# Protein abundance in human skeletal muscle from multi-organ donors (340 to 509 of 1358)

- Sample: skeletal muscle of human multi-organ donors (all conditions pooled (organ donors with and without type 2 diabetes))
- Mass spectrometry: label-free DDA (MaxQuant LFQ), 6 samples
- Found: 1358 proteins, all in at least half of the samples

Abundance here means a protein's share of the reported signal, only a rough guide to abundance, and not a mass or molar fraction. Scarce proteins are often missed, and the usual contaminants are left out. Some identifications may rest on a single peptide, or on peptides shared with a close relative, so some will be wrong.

| rank | gene | accession | protein name | amount (ppm) | found in |
| --- | --- | --- | --- | --- | --- |
| 340 | UQCRQ | O14949 | Cytochrome b-c1 complex subunit 8 | 83 | 6/6 |
| 341 | CFL1 | P23528 | Cofilin-1 | 83 | 6/6 |
| 342 | PHKB | Q93100 | Phosphorylase b kinase regulatory subunit beta | 82 | 6/6 |
| 343 | TUBB | P07437 | Tubulin beta chain | 82 | 6/6 |
| 344 | SERPINA3 | P01011 | Alpha-1-antichymotrypsin | 82 | 6/6 |
| 345 | CDH13 | P55290 | Cadherin-13 | 82 | 6/6 |
| 346 | MYOZ3 | Q8TDC0 | Myozenin-3 | 82 | 6/6 |
| 347 | PSMA5 | P28066 | Proteasome subunit alpha type-5 | 82 | 6/6 |
| 348 | CALU | O43852 | Calumenin | 81 | 6/6 |
| 349 | STBD1 | O95210 | Starch-binding domain-containing protein 1 | 81 | 6/6 |
| 350 | PFN1 | P07737 | Profilin-1 | 81 | 6/6 |
| 351 | GRHPR | Q9UBQ7 | Glyoxylate reductase/hydroxypyruvate reductase | 80 | 6/6 |
| 352 | LRRC20 | Q8TCA0 | Leucine-rich repeat-containing protein 20 | 80 | 6/6 |
| 353 | NPM1 | P06748 | Nucleophosmin | 80 | 6/6 |
| 354 | DLST | P36957 | Dihydrolipoyllysine-residue succinyltransferase component of 2-oxoglutarate dehydrogenase complex, mitochondrial | 79 | 6/6 |
| 355 | HSDL2 | Q6YN16 | Hydroxysteroid dehydrogenase-like protein 2 | 79 | 6/6 |
| 356 | SLC25A11 | Q02978 | Mitochondrial 2-oxoglutarate/malate carrier protein | 79 | 6/6 |
| 357 | PCBP1 | Q15365 | Poly(rC)-binding protein 1 | 78 | 6/6 |
| 358 | PCYOX1 | Q9UHG3 | Prenylcysteine oxidase 1 | 78 | 6/6 |
| 359 | TALDO1 | P37837 | Transaldolase | 78 | 6/6 |
| 360 | CRYZ | Q08257 | Quinone oxidoreductase | 77 | 6/6 |
| 361 | UBE2I | P63279 | SUMO-conjugating enzyme UBC9 | 77 | 6/6 |
| 362 | NEXN | Q0ZGT2 | Nexilin | 77 | 6/6 |
| 363 | DLAT | P10515 | Dihydrolipoyllysine-residue acetyltransferase component of pyruvate dehydrogenase complex, mitochondrial | 77 | 6/6 |
| 364 | PDLIM1 | O00151 | PDZ and LIM domain protein 1 | 76 | 6/6 |
| 365 | HNRNPK | P61978 | Heterogeneous nuclear ribonucleoprotein K | 75 | 6/6 |
| 366 | JPH2 | Q9BR39 | Junctophilin-2 | 75 | 6/6 |
| 367 | NUTF2 | P61970 | Nuclear transport factor 2 | 75 | 6/6 |
| 368 | PSMD2 | Q13200 | 26S proteasome non-ATPase regulatory subunit 2 | 75 | 6/6 |
| 369 | ACAA2 | P42765 | 3-ketoacyl-CoA thiolase, mitochondrial | 75 | 6/6 |
| 370 | H1-4 | P10412 | Histone H1.4 | 75 | 6/6 |
| 371 | ATIC | P31939 | Bifunctional purine biosynthesis protein ATIC | 74 | 6/6 |
| 372 | NNT | Q13423 | NAD(P) transhydrogenase, mitochondrial | 74 | 6/6 |
| 373 | IGLL5/IGLC1 | B9A064 | Immunoglobulin lambda-like polypeptide 5 | 74 | 6/6 |
| 374 | PSMD11 | O00231 | 26S proteasome non-ATPase regulatory subunit 11 | 74 | 6/6 |
| 375 | TUBA4A | P68366 | Tubulin alpha-4A chain | 73 | 6/6 |
| 376 | PSMA7 | O14818 | Proteasome subunit alpha type-7 | 73 | 6/6 |
| 377 | EIF2B3 | Q9NR50 | Translation initiation factor eIF2B subunit gamma | 73 | 6/6 |
| 378 | DAG1 | Q14118 | Dystroglycan 1 | 73 | 6/6 |
| 379 | CAV1 | Q03135 | Caveolin-1 | 73 | 6/6 |
| 380 | DDT/DDTL | P30046 | D-dopachrome decarboxylase | 73 | 6/6 |
| 381 | AKR1C1 | Q04828 | Aldo-keto reductase family 1 member C1 | 72 | 6/6 |
| 382 | RNH1 | P13489 | Ribonuclease inhibitor | 72 | 6/6 |
| 383 | DDB1 | Q16531 | DNA damage-binding protein 1 | 71 | 6/6 |
| 384 | ORM2 | P19652 | Alpha-1-acid glycoprotein 2 | 71 | 6/6 |
| 385 | NDUFA4 | O00483 | Cytochrome c oxidase subunit NDUFA4 | 71 | 5/6 |
| 386 | IPO5 | O00410 | Importin-5 | 71 | 6/6 |
| 387 | FKBP1A | P62942 | Peptidyl-prolyl cis-trans isomerase FKBP1A | 71 | 6/6 |
| 388 | AHCY | P23526 | Adenosylhomocysteinase | 70 | 6/6 |
| 389 | IGFN1 | Q86VF2 | Immunoglobulin-like and fibronectin type III domain-containing protein 1 | 70 | 5/6 |
| 390 | ACADM | P11310 | Medium-chain specific acyl-CoA dehydrogenase, mitochondrial | 70 | 6/6 |
| 391 | LAMA2 | P24043 | Laminin subunit alpha-2 | 69 | 6/6 |
| 392 | GSTP1 | P09211 | Glutathione S-transferase P | 69 | 6/6 |
| 393 | LTA4H | P09960 | Leukotriene A-4 hydrolase | 69 | 6/6 |
| 394 | HSP90B1 | P14625 | Endoplasmin | 68 | 6/6 |
| 395 | TPSAB1/TPSB2 | Q15661 | Tryptase alpha/beta-1 | 68 | 6/6 |
| 396 | SLMAP | Q14BN4 | Sarcolemmal membrane-associated protein | 68 | 6/6 |
| 397 | FABP4 | P15090 | Fatty acid-binding protein, adipocyte | 68 | 6/6 |
| 398 | POTEF/POTEI/POTEKP | A5A3E0 | POTE ankyrin domain family member F | 68 | 6/6 |
| 399 | PLIN3 | O60664 | Perilipin-3 | 68 | 6/6 |
| 400 | NDUFA5 | Q16718 | NADH dehydrogenase [ubiquinone] 1 alpha subcomplex subunit 5 | 67 | 6/6 |
| 401 | ANXA7 | P20073 | Annexin A7 | 67 | 6/6 |
| 402 | EIF3F | O00303 | Eukaryotic translation initiation factor 3 subunit F | 67 | 6/6 |
| 403 | IDH3A | P50213 | Isocitrate dehydrogenase [NAD] subunit alpha, mitochondrial | 66 | 6/6 |
| 404 | YWHAZ | P63104 | 14-3-3 protein zeta/delta | 66 | 6/6 |
| 405 | ATP1A1 | P05023 | Sodium/potassium-transporting ATPase subunit alpha-1 | 66 | 6/6 |
| 406 | HMGB1/HMGB1P1 | P09429 | High mobility group protein B1 | 66 | 6/6 |
| 407 | CCT8 | P50990 | T-complex protein 1 subunit theta | 65 | 6/6 |
| 408 | COX7C | P15954 | Cytochrome c oxidase subunit 7C, mitochondrial | 65 | 6/6 |
| 409 | NDUFV1 | P49821 | NADH dehydrogenase [ubiquinone] flavoprotein 1, mitochondrial | 65 | 6/6 |
| 410 | SERPINB1 | P30740 | Leukocyte elastase inhibitor | 65 | 6/6 |
| 411 | GSTO1 | P78417 | Glutathione S-transferase omega-1 | 64 | 6/6 |
| 412 | TTR | P02766 | Transthyretin | 64 | 5/6 |
| 413 | GAMT | Q14353 | Guanidinoacetate N-methyltransferase | 64 | 5/6 |
| 414 | COL1A1 | P02452 | Collagen alpha-1(I) chain | 63 | 6/6 |
| 415 | PSMA6 | P60900 | Proteasome subunit alpha type-6 | 63 | 6/6 |
| 416 | PPP1CB | P62140 | Serine/threonine-protein phosphatase PP1-beta catalytic subunit | 63 | 6/6 |
| 417 | S100A4 | P26447 | Protein S100-A4 | 63 | 6/6 |
| 418 | ST13/ST13P5/ST13P4 | P50502 | Hsc70-interacting protein | 62 | 6/6 |
| 419 | RPL7 | P18124 | Large ribosomal subunit protein uL30 | 62 | 6/6 |
| 420 | ECI1 | P42126 | Enoyl-CoA delta isomerase 1, mitochondrial | 62 | 6/6 |
| 421 | SAA1 | P0DJI8 | Serum amyloid A-1 protein | 62 | 6/6 |
| 422 | SGCB | Q16585 | Beta-sarcoglycan | 62 | 6/6 |
| 423 | PBXIP1 | Q96AQ6 | Pre-B-cell leukemia transcription factor-interacting protein 1 | 62 | 6/6 |
| 424 | KPNA4 | O00629 | Importin subunit alpha-3 | 62 | 6/6 |
| 425 | HSPB8 | Q9UJY1 | Heat shock protein beta-8 | 62 | 6/6 |
| 426 | SERPINB6 | P35237 | Serpin B6 | 61 | 6/6 |
| 427 | CAPNS1 | P04632 | Calpain small subunit 1 | 61 | 6/6 |
| 428 | NDUFA9 | Q16795 | NADH dehydrogenase [ubiquinone] 1 alpha subcomplex subunit 9, mitochondrial | 61 | 6/6 |
| 429 | RPL8 | P62917 | Large ribosomal subunit protein uL2 | 61 | 6/6 |
| 430 | AIFM1 | O95831 | Apoptosis-inducing factor 1, mitochondrial | 60 | 6/6 |
| 431 | PHKA1 | P46020 | Phosphorylase b kinase regulatory subunit alpha, skeletal muscle isoform | 60 | 6/6 |
| 432 | CCT6A | P40227 | T-complex protein 1 subunit zeta | 59 | 6/6 |
| 433 | NDUFS3 | O75489 | NADH dehydrogenase [ubiquinone] iron-sulfur protein 3, mitochondrial | 59 | 6/6 |
| 434 | QDPR | P09417 | Dihydropteridine reductase | 59 | 6/6 |
| 435 | EIF4H | Q15056 | Eukaryotic translation initiation factor 4H | 59 | 3/6 |
| 436 | CBR1 | P16152 | Carbonyl reductase [NADPH] 1 | 59 | 6/6 |
| 437 | HDGF | P51858 | Hepatoma-derived growth factor | 59 | 6/6 |
| 438 | CCT2 | P78371 | T-complex protein 1 subunit beta | 59 | 6/6 |
| 439 | ECH1 | Q13011 | Delta(3,5)-Delta(2,4)-dienoyl-CoA isomerase, mitochondrial | 58 | 6/6 |
| 440 | COX6C | P09669 | Cytochrome c oxidase subunit 6C | 58 | 6/6 |
| 441 | CCT4 | P50991 | T-complex protein 1 subunit delta | 58 | 6/6 |
| 442 | HIBADH | P31937 | 3-hydroxyisobutyrate dehydrogenase, mitochondrial | 58 | 6/6 |
| 443 | ATP5MG | O75964 | ATP synthase F(0) complex subunit g, mitochondrial | 58 | 6/6 |
| 444 | HNRNPA1/HNRNPA1L2 | P09651 | Heterogeneous nuclear ribonucleoprotein A1 | 58 | 6/6 |
| 445 | COX6B1 | P14854 | Cytochrome c oxidase subunit 6B1 | 57 | 6/6 |
| 446 | UCHL1 | P09936 | Ubiquitin carboxyl-terminal hydrolase isozyme L1 | 56 | 6/6 |
| 447 | SMTNL1 | A8MU46 | Smoothelin-like protein 1 | 56 | 5/6 |
| 448 | S100A6 | P06703 | Protein S100-A6 | 56 | 6/6 |
| 449 | PPL | O60437 | Periplakin | 56 | 6/6 |
| 450 | ADH5 | P11766 | Alcohol dehydrogenase class-3 | 56 | 6/6 |
| 451 | HIBCH | Q6NVY1 | 3-hydroxyisobutyryl-CoA hydrolase, mitochondrial | 56 | 6/6 |
| 452 | COQ8A | Q8NI60 | Atypical kinase COQ8A, mitochondrial | 56 | 6/6 |
| 453 | DUSP3 | P51452 | Dual specificity protein phosphatase 3 | 55 | 6/6 |
| 454 | DPYSL2 | Q16555 | Dihydropyrimidinase-related protein 2 | 55 | 6/6 |
| 455 | AK2 | P54819 | Adenylate kinase 2, mitochondrial | 55 | 6/6 |
| 456 | AKR1A1 | P14550 | Aldo-keto reductase family 1 member A1 | 55 | 6/6 |
| 457 | SYNPO2L | Q9H987 | Synaptopodin 2-like protein | 55 | 6/6 |
| 458 | HSPA4 | P34932 | Heat shock 70 kDa protein 4 | 55 | 6/6 |
| 459 | CAPN1 | P07384 | Calpain-1 catalytic subunit | 54 | 6/6 |
| 460 | SYNCRIP | O60506 | Heterogeneous nuclear ribonucleoprotein Q | 54 | 6/6 |
| 461 | ATP5PO | P48047 | ATP synthase peripheral stalk subunit OSCP, mitochondrial | 53 | 6/6 |
| 462 | LAP3 | P28838 | Cytosol aminopeptidase | 53 | 6/6 |
| 463 | TWF2 | Q6IBS0 | Twinfilin-2 | 53 | 6/6 |
| 464 | SERBP1 | Q8NC51 | SERPINE1 mRNA-binding protein 1 | 53 | 6/6 |
| 465 | NACA | E9PAV3 | Nascent polypeptide-associated complex subunit alpha, muscle-specific form | 53 | 6/6 |
| 466 | NAMPT | P43490 | Nicotinamide phosphoribosyltransferase | 52 | 6/6 |
| 467 | UQCR10 | Q9UDW1 | Cytochrome b-c1 complex subunit 9 | 52 | 6/6 |
| 468 | YWHAB | P31946 | 14-3-3 protein beta/alpha | 51 | 6/6 |
| 469 | CYB5B | O43169 | Cytochrome b5 type B | 51 | 6/6 |
| 470 | CORO6 | Q6QEF8 | Coronin-6 | 51 | 6/6 |
| 471 | EIF3M | Q7L2H7 | Eukaryotic translation initiation factor 3 subunit M | 51 | 6/6 |
| 472 | ELOC | Q15369 | Elongin-C | 51 | 6/6 |
| 473 | IDH1 | O75874 | Isocitrate dehydrogenase [NADP] cytoplasmic | 51 | 6/6 |
| 474 | RPS20 | P60866 | Small ribosomal subunit protein uS10 | 50 | 6/6 |
| 475 | ACTR1A | P61163 | Alpha-centractin | 50 | 6/6 |
| 476 | HK1 | P19367 | Hexokinase-1 | 50 | 6/6 |
| 477 | CAVIN4 | Q5BKX8 | Caveolae-associated protein 4 | 50 | 6/6 |
| 478 | TLN1 | Q9Y490 | Talin-1 | 50 | 6/6 |
| 479 | GSPT1 | P15170 | Eukaryotic peptide chain release factor GTP-binding subunit ERF3A | 50 | 6/6 |
| 480 | CACNA2D1 | P54289 | Voltage-dependent calcium channel subunit alpha-2/delta-1 | 49 | 6/6 |
| 481 | MYBPH | Q13203 | Myosin-binding protein H | 49 | 4/6 |
| 482 | PSMA1 | P25786 | Proteasome subunit alpha type-1 | 49 | 6/6 |
| 483 | RPS4X | P62701 | Small ribosomal subunit protein eS4, X isoform | 48 | 6/6 |
| 484 | CSE1L | P55060 | Exportin-2 | 48 | 6/6 |
| 485 | SAR1B | Q9Y6B6 | Small COPII coat GTPase SAR1B | 48 | 6/6 |
| 486 | HNRNPU | Q00839 | Heterogeneous nuclear ribonucleoprotein U | 48 | 6/6 |
| 487 | PSMD7 | P51665 | 26S proteasome non-ATPase regulatory subunit 7 | 48 | 6/6 |
| 488 | ANK1 | P16157 | Ankyrin-1 | 48 | 6/6 |
| 489 | FHOD1 | Q9Y613 | FH1/FH2 domain-containing protein 1 | 47 | 6/6 |
| 490 | SMPX | Q9UHP9 | Small muscular protein | 47 | 6/6 |
| 491 | HNRNPD | Q14103 | Heterogeneous nuclear ribonucleoprotein D0 | 47 | 6/6 |
| 492 | ALDH4A1 | P30038 | Delta-1-pyrroline-5-carboxylate dehydrogenase, mitochondrial | 47 | 6/6 |
| 493 | UNC45B | Q8IWX7 | Protein unc-45 homolog B | 46 | 6/6 |
| 494 | NAP1L4 | Q99733 | Nucleosome assembly protein 1-like 4 | 46 | 6/6 |
| 495 | PFN2 | P35080 | Profilin-2 | 46 | 6/6 |
| 496 | RPL12 | P30050 | Large ribosomal subunit protein uL11 | 46 | 6/6 |
| 497 | NIBAN1 | Q9BZQ8 | Protein Niban 1 | 46 | 6/6 |
| 498 | ARF1/ARF3 | P84077 | ADP-ribosylation factor 1 | 45 | 4/6 |
| 499 | CLTC | Q00610 | Clathrin heavy chain 1 | 45 | 6/6 |
| 500 | ATP5PF | P18859 | ATP synthase peripheral stalk subunit F6, mitochondrial | 45 | 6/6 |
| 501 | CACNB1 | Q02641 | Voltage-dependent L-type calcium channel subunit beta-1 | 45 | 6/6 |
| 502 | MYPN | Q86TC9 | Myopalladin | 45 | 6/6 |
| 503 | LMNB2 | Q03252 | Lamin-B2 | 45 | 6/6 |
| 504 | RPS6 | P62753 | Small ribosomal subunit protein eS6 | 45 | 5/6 |
| 505 | GSTT1 | P30711 | Glutathione S-transferase theta-1 | 44 | 6/6 |
| 506 | MAOB | P27338 | Amine oxidase [flavin-containing] B | 44 | 6/6 |
| 507 | PDIA3 | P30101 | Protein disulfide-isomerase A3 | 44 | 6/6 |
| 508 | NDUFB10 | O96000 | NADH dehydrogenase [ubiquinone] 1 beta subcomplex subunit 10 | 44 | 5/6 |
| 509 | SYNPO | Q8N3V7 | Synaptopodin | 44 | 5/6 |